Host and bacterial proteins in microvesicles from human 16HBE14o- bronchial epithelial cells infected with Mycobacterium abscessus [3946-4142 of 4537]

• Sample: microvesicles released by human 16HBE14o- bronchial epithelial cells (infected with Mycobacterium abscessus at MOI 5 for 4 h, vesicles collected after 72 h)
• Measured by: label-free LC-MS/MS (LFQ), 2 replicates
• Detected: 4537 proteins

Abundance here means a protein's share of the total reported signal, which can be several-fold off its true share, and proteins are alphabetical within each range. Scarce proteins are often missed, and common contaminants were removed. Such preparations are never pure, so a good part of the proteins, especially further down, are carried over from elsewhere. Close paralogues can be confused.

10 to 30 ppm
Lysophosphatidylserine lipase ABHD12 (ABHD12): annotated in: endoplasmic reticulum; BRISC complex subunit Abraxas 2 (ABRAXAS2): annotated in: cytoplasm and nucleus; Peroxisomal acyl-coenzyme A oxidase 1 (ACOX1): annotated in: peroxisome; Adhesion G protein-coupled receptor E5 (ADGRE5): annotated in: cell membrane and secreted; Arf-GAP domain and FG repeat-containing protein 1 (AGFG1): annotated in: nucleus and cytoplasmic vesicle; Agrin (AGRN): annotated in: secreted and extracellular space; Aldehyde dehydrogenase, mitochondrial (ALDH2): annotated in: mitochondrion; Ankyrin repeat and LEM domain-containing protein 2 (ANKLE2): annotated in: endoplasmic reticulum; RNA helicase aquarius (AQR): annotated in: nucleus and nucleoplasm; Acetylornithine aminotransferase (argD) from Mycobacteroides abscessus; Outer mitochondrial transmembrane helix translocase (ATAD1): annotated in: mitochondrion and peroxisome; Autophagy-related protein 16-1 (ATG16L1): annotated in: cytoplasm and preautophagosomal structure membrane; Aurora kinase B (AURKB): annotated in: nucleus and chromosome; Beta-1,4-galactosyltransferase 1 (B4GALT1): annotated in: Golgi and cell membrane; Bcl-2-like protein 1 (BCL2L1): annotated in: mitochondrion and cytoplasmic vesicle; BET1 homolog (BET1): annotated in: endoplasmic reticulum and Golgi; Bystin (BYSL): annotated in: cytoplasm and nucleus; Coiled-coil domain-containing protein 90B, mitochondrial (CCDC90B): annotated in: mitochondrion; Coiled-coil domain-containing protein 9B (CCDC9B); CDP-diacylglycerol--inositol 3-phosphatidyltransferase (CDIPT): annotated in: endoplasmic reticulum and cell membrane; Cyclin-dependent kinase 11B (CDK11B/CDK11A): annotated in: cytoplasm and nucleus; Ceramide transfer protein (CERT1): annotated in: cytoplasm and Golgi; CCR4-NOT transcription complex subunit 9 (CNOT9): annotated in: nucleus and cytoplasm; Conserved oligomeric Golgi complex subunit 5 (COG5): annotated in: cytoplasm and cytosol.
Conserved oligomeric Golgi complex subunit 7 (COG7): annotated in: Golgi; COP9 signalosome complex subunit 7b (COPS7B): annotated in: cytoplasm and nucleus; Crooked neck-like protein 1 (CRNKL1): annotated in: nucleus; Pre-mRNA-splicing factor CWC22 homolog (CWC22): annotated in: nucleus; Dual adapter for phosphotyrosine and 3-phosphotyrosine and 3-phosphoinositide (DAPP1): annotated in: cytoplasm and membrane; ATP-dependent RNA helicase DDX24 (DDX24): annotated in: cytoplasm and nucleus; Probable ATP-dependent RNA helicase DDX49 (DDX49): annotated in: nucleus and nucleolus; ATP-dependent RNA helicase DDX54 (DDX54): annotated in: nucleus and nucleolus; 2-oxoadipate dehydrogenase complex component E1 (DHTKD1): annotated in: mitochondrion; Pre-mRNA-splicing factor ATP-dependent RNA helicase DHX16 (DHX16): annotated in: nucleus and nucleoplasm; Disks large homolog 1 (DLG1): annotated in: cell membrane and basolateral cell membrane; DnaJ homolog subfamily B member 2 (DNAJB2): annotated in: cytoplasm and nucleus; DnaJ homolog subfamily C member 13 (DNAJC13): annotated in: early endosome and early endosome membrane; Dedicator of cytokinesis protein 5 (DOCK5): annotated in: cytoplasm and cell membrane; Protein ecdysoneless homolog (ECD): annotated in: cytoplasm and nucleus; Enoyl-CoA delta isomerase 2 (ECI2): annotated in: mitochondrion and peroxisome; Elongation factor-like GTPase 1 (EFL1); Eukaryotic translation initiation factor 2D (EIF2D): annotated in: cytoplasm; Gamma-enolase (ENO2): annotated in: cytoplasm and cell membrane; Enolase-phosphatase E1 (ENOPH1): annotated in: cytoplasm and nucleus; Bis(5'-adenosyl)-triphosphatase ENPP4 (ENPP4): annotated in: cell membrane; Band 4.1-like protein 5 (EPB41L5): annotated in: cytoplasm and cell junction; Exosome complex component CSL4 (EXOSC1): annotated in: nucleus and nucleolus; Exosome complex component 10 (EXOSC10): annotated in: cytoplasm and nucleus.
Exosome complex component RRP43 (EXOSC8): annotated in: cytoplasm and nucleus; Oxaloacetate tautomerase FAHD1, mitochondrial (FAHD1): annotated in: mitochondrion and cytoplasm; Pre-mRNA 3'-end-processing factor FIP1 (FIP1L1): annotated in: nucleus; Protein farnesyltransferase/geranylgeranyltransferase type-1 subunit alpha (FNTA); pre-rRNA 2'-O-ribose RNA methyltransferase FTSJ3 (FTSJ3): annotated in: nucleus and nucleolus; N-acetylgalactosaminyltransferase 7 (GALNT7): annotated in: Golgi; Glutamyl-tRNA(Gln) amidotransferase subunit B, mitochondrial (GATB): annotated in: mitochondrion; Golgi-specific brefeldin A-resistance guanine nucleotide exchange factor 1 (GBF1): annotated in: Golgi and endoplasmic reticulum; Lysophospholipase D GDPD3 (GDPD3): annotated in: membrane and cytoplasm; GRB10-interacting GYF protein 2 (GIGYF2); Glia maturation factor beta (GMFB); Guanine nucleotide-binding protein-like 3 (GNL3): annotated in: nucleus and nucleolus; Golgi phosphoprotein 3 (GOLPH3): annotated in: Golgi and mitochondrion; Gasdermin-E (GSDME): annotated in: cell membrane and cytoplasm; General transcription factor 3C polypeptide 3 (GTF3C3): annotated in: nucleus; General transcription factor 3C polypeptide 4 (GTF3C4): annotated in: nucleus; General transcription factor 3C polypeptide 5 (GTF3C5): annotated in: nucleus; GTP-binding protein 1 (GTPBP1): annotated in: cytoplasm; HEAT repeat-containing protein 3 (HEATR3); Glutamyl-tRNA reductase (hemA) from Mycobacteroides abscessus; Huntingtin-interacting protein 1-related protein (HIP1R): annotated in: cytoplasm and perinuclear region; 3 beta-hydroxysteroid dehydrogenase/Delta 5-->4-isomerase type 1 (HSD3B1/HSD3B2): annotated in: endoplasmic reticulum and mitochondrion; Heat shock 70 kDa protein 13 (HSPA13): annotated in: microsome and endoplasmic reticulum; Heat shock-related 70 kDa protein 2 (HSPA2): annotated in: cytoplasm and cytoskeleton.
Checkpoint protein HUS1 (HUS1): annotated in: nucleus and cytoplasm; Cation-independent mannose-6-phosphate receptor (IGF2R): annotated in: Golgi and endosome membrane; Integrator complex subunit 3 (INTS3): annotated in: nucleus and cytoplasm; Importin-11 (IPO11): annotated in: cytoplasm and nucleus; 4-diphosphocytidyl-2-C-methyl-D-erythritol kinase (ispE) from Mycobacteroides abscessus; Involucrin (IVL): annotated in: cytoplasm; Protein IWS1 homolog (IWS1): annotated in: nucleus; Bifunctional arginine demethylase and lysyl-hydroxylase JMJD6 (JMJD6): annotated in: nucleus and nucleoplasm; Lysine-specific demethylase 2A (KDM2A): annotated in: nucleus and nucleoplasm; Kinesin-like protein KIFC1 (KIFC1): annotated in: nucleus and cytoplasm; Leucine carboxyl methyltransferase 1 (LCMT1); Inner nuclear membrane protein Man1 (LEMD3): annotated in: nucleus; Lysophospholipid acyltransferase 5 (LPCAT3): annotated in: endoplasmic reticulum; ferredoxin--NADP(+) reductase (MAB_0930) from Mycobacteroides abscessus; Exopolyphosphatase (MAB_1074c) from Mycobacteroides abscessus; Protein PhoH2 (MAB_1239) from Mycobacteroides abscessus; Immunogenic protein MPT64 (MAB_1835c) from Mycobacteroides abscessus; Probable glycerate kinase (MAB_1956) from Mycobacteroides abscessus; HTH-type transcriptional regulator AraC (MAB_2050) from Mycobacteroides abscessus; NADH-quinone oxidoreductase subunit F (MAB_2139) from Mycobacteroides abscessus; asparaginase (MAB_2701) from Mycobacteroides abscessus; DUF403 domain-containing protein (MAB_2858c) from Mycobacteroides abscessus; Amidohydrolase 3 domain-containing protein (MAB_2965c) from Mycobacteroides abscessus; Arabinosyltransferase AftC (MAB_2978) from Mycobacteroides abscessus.
Inositol-1-monophosphatase (MAB_3007c) from Mycobacteroides abscessus; Transcriptional regulator, IclR family (MAB_3295) from Mycobacteroides abscessus; Nudix hydrolase domain-containing protein (MAB_3383c) from Mycobacteroides abscessus; Probable RNA polymerase sigma-D factor (MAB_3724c) from Mycobacteroides abscessus; Protease (MAB_3758) from Mycobacteroides abscessus; Sensor domain-containing protein (MAB_3767c) from Mycobacteroides abscessus; Glycerol-3-phosphate dehydrogenase (MAB_3882c) from Mycobacteroides abscessus; Probable oxidoreductase (MAB_3914c) from Mycobacteroides abscessus; Uncharacterized protein (MAB_4211c) from Mycobacteroides abscessus; Thioesterase domain-containing protein (MAB_4353) from Mycobacteroides abscessus; Pyridine nucleotide-disulphide oxidoreductase (MAB_4865) from Mycobacteroides abscessus; Metastasis-associated in colon cancer protein 1 (MACC1): annotated in: cytoplasm and nucleus; Core histone macro-H2A.2 (MACROH2A2): annotated in: nucleus and chromosome; Dual specificity mitogen-activated protein kinase kinase 4 (MAP2K4): annotated in: cytoplasm and nucleus; E3 ubiquitin-protein ligase MARCHF5 (MARCHF5): annotated in: mitochondrion and endoplasmic reticulum; tRNA (guanine-N(7)-)-methyltransferase (METTL1): annotated in: nucleus; MICAL-like protein 1 (MICALL1): annotated in: recycling endosome membrane and late endosome membrane; 3-mercaptopyruvate sulfurtransferase (MPST): annotated in: cytoplasm and mitochondrion; Large ribosomal subunit protein bL17m (MRPL17): annotated in: mitochondrion; Large ribosomal subunit protein mL41 (MRPL41): annotated in: mitochondrion; Large ribosomal subunit protein mL44 (MRPL44): annotated in: mitochondrion; Large ribosomal subunit protein mL48 (MRPL48): annotated in: mitochondrion; Large ribosomal subunit protein mL65 (MRPS30): annotated in: mitochondrion; Small ribosomal subunit protein mS34 (MRPS34): annotated in: mitochondrion.
Small ribosomal subunit protein uS9m (MRPS9): annotated in: mitochondrion; NEDD8-activating enzyme E1 regulatory subunit (NAE1): annotated in: cell membrane; Kinetochore protein NDC80 homolog (NDC80): annotated in: nucleus and chromosome; Nucleoside diphosphate kinase 3 (NME3): annotated in: mitochondrion and cytoplasm; Polynucleotide 5'-hydroxyl-kinase NOL9 (NOL9): annotated in: nucleus and nucleolus; NPC intracellular cholesterol transporter 2 (NPC2): annotated in: secreted and endoplasmic reticulum; Nuclear receptor 2C2-associated protein (NR2C2AP): annotated in: nucleus; Nuclear pore complex protein Nup133 (NUP133): annotated in: nucleus and nuclear pore complex; Nuclear pore complex protein Nup160 (NUP160): annotated in: nucleus and nuclear pore complex; Nuclear pore membrane glycoprotein 210 (NUP210): annotated in: nucleus and nuclear pore complex; Nucleoporin p58/p45 (NUP58): annotated in: nucleus and nuclear pore complex; Oxysterol-binding protein-related protein 3 (OSBPL3): annotated in: endoplasmic reticulum and cytoplasm; Prolyl 3-hydroxylase 1 (P3H1): annotated in: endoplasmic reticulum and secreted; Bifunctional 3'-phosphoadenosine 5'-phosphosulfate synthase 2 (PAPSS2); PRKC apoptosis WT1 regulator protein (PAWR): annotated in: cytoplasm and nucleus; Pre-B-cell leukemia transcription factor-interacting protein 1 (PBXIP1): annotated in: cytoplasm and cytoskeleton; Pyruvate carboxylase, mitochondrial (PC): annotated in: mitochondrion; PCI domain-containing protein 2 (PCID2): annotated in: cytoplasm and nucleus; Ethanolamine-phosphate cytidylyltransferase (PCYT2); PDZ and LIM domain protein 4 (PDLIM4): annotated in: cytoplasm and cytoskeleton; Liprin-alpha-1 (PPFIA1): annotated in: cytoplasm and cell cortex; Serine/threonine-protein phosphatase 4 regulatory subunit 3A (PPP4R3A): annotated in: cytoplasm and cytoskeleton; Proteasome activator complex subunit 4 (PSME4): annotated in: cytoplasm and cytosol; Prostaglandin reductase 1 (PTGR1): annotated in: cytoplasm.
Pseudouridylate synthase 1 homolog (PUS1): annotated in: mitochondrion and nucleus; Ras-related protein Rab-34 (RAB34): annotated in: cytoplasm and Golgi; Guanine nucleotide exchange factor MSS4 (RABIF); Rab-like protein 6 (RABL6): annotated in: cytoplasm and nucleus; RNA-binding protein 3 (RBM3): annotated in: nucleus and cytoplasm; Ribosome production factor 2 homolog (RPF2): annotated in: nucleus and nucleolus; RRP15-like protein (RRP15); Replication termination factor 2 (RTF2): annotated in: chromosome; Lysosome membrane protein 2 (SCARB2): annotated in: lysosome; SEC23-interacting protein (SEC23IP): annotated in: cytoplasmic vesicle and copii-coated vesicle membrane; SH2 domain-containing protein 4A (SH2D4A): annotated in: cytoplasm; Superkiller complex protein 3 (SKIC3): annotated in: cytoplasm and nucleus; Solute carrier family 35 member F6 (SLC35F6): annotated in: mitochondrion and lysosome; Beta-2-syntrophin (SNTB2): annotated in: membrane and cytoplasmic vesicle; Sorting nexin-4 (SNX4): annotated in: early endosome membrane; Sperm-associated antigen 5 (SPAG5): annotated in: cytoplasm and cytoskeleton; Kunitz-type protease inhibitor 1 (SPINT1): annotated in: secreted and cytoplasm; Striatin (STRN): annotated in: cytoplasm and membrane; Synaptojanin-2-binding protein (SYNJ2BP): annotated in: mitochondrion; TBC1 domain family member 10B (TBC1D10B): annotated in: cytoplasm and cell membrane; F-box-like/WD repeat-containing protein TBL1XR1 (TBL1XR1): annotated in: nucleus; Testis-expressed protein 10 (TEX10): annotated in: nucleus and nucleoplasm; Transmembrane protein 245 (TMEM245): annotated in: membrane; Transmembrane protein 87B (TMEM87B): annotated in: Golgi.
Apoptosis-stimulating of p53 protein 2 (TP53BP2): annotated in: cytoplasm and perinuclear region; Nucleoprotein TPR (TPR): annotated in: nucleus and nuclear pore complex; Tripartite motif-containing protein 26 (TRIM26): annotated in: cytoplasm and nucleus; E3 ubiquitin-protein ligase TRIM56 (TRIM56): annotated in: cytoplasm; Cdc42-interacting protein 4 (TRIP10): annotated in: cytoplasm and cytoskeleton; tRNA (guanine-N(7)-)-methyltransferase (trmB) from Mycobacteroides abscessus; Translin-associated protein X (TSNAX): annotated in: cytoplasm and perinuclear region; Tetraspanin-14 (TSPAN14): annotated in: cell membrane; Gamma-tubulin complex component 2 (TUBGCP2): annotated in: cytoplasm and cytoskeleton; Thioredoxin, mitochondrial (TXN2): annotated in: mitochondrion; Ubiquitin-conjugating enzyme E2 G1 (UBE2G1); Ubiquitin-conjugating enzyme E2 variant 2 (UBE2V2); Ubiquitin-protein ligase E3C (UBE3C); Ubiquinol-cytochrome c reductase complex assembly factor 1 (UQCC1): annotated in: mitochondrion and cytoplasmic vesicle; Ubiquinol-cytochrome c reductase complex assembly factor 2 (UQCC2): annotated in: mitochondrion; Ubiquitin carboxyl-terminal hydrolase 39 (USP39): annotated in: nucleus; Small subunit processome component 20 homolog (UTP20): annotated in: nucleus and nucleolus; Protein VAC14 homolog (VAC14): annotated in: endosome membrane and microsome membrane; Vezatin (VEZT): annotated in: cell membrane and cell projection; Vitamin K epoxide reductase complex subunit 1-like protein 1 (VKORC1L1): annotated in: endoplasmic reticulum; Vacuolar protein sorting-associated protein 45 (VPS45): annotated in: Golgi and endosome membrane; Ribosome biogenesis protein WDR12 (WDR12): annotated in: nucleus and nucleolus; WD repeat-containing protein 3 (WDR3): annotated in: nucleus and nucleolus; DNA repair protein XRCC1 (XRCC1): annotated in: nucleus and chromosome.
Tyrosine--tRNA ligase, mitochondrial (YARS2): annotated in: mitochondrion; Protein YIPF6 (YIPF6): annotated in: Golgi; Zinc finger CCCH domain-containing protein 15 (ZC3H15): annotated in: cytoplasm and nucleus; Zinc finger CCCH domain-containing protein 7B (ZC3H7B): annotated in: nucleus; Zinc finger protein 638 (ZNF638): annotated in: nucleus.